# TG 12:0_10:0_14:0

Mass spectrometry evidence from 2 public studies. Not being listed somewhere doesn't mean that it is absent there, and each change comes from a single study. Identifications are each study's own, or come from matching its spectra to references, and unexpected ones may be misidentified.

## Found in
blood plasma (Homo sapiens) | 1 study
lung (Mus musculus) | 1 study
lung (Mus musculus with Mycobacterium tuberculosis) | 1 study